# proline--tRNA ligase (C4B63_4g258) in Trypanosoma cruzi [A0A2V2W2B6]

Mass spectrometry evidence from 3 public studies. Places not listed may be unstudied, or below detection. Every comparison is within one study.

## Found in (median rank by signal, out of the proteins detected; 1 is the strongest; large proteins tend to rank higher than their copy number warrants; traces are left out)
- cultured cells (Trypanosoma cruzi with Rattus norvegicus) [#62 of 3100 (1 study)]
- cultured cells [#170 of 3200 (1 study)]
- trypomastigotes [#420 of 2300 (1 study)]

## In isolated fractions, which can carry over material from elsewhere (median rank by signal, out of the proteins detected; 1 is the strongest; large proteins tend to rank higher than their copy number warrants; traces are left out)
- cultured cells, soluble fraction [#150 of 2000 (1 study)]

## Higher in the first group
- amastigotes vs epimastigotes [Trypanosoma cruzi Sylvio X10 amastigotes purified from infected H9-C2 cardiomyocyte cultures vs Trypanosoma cruzi Sylvio X10 epimastigotes from axenic culture]: 1.9× (n=4)
- cell-derived trypomastigotes vs epimastigotes [Trypanosoma cruzi Sylvio X10 cell culture-derived trypomastigotes from infected H9-C2 cardiomyocyte cultures vs Trypanosoma cruzi Sylvio X10 epimastigotes from axenic culture]: 1.5× (n=4)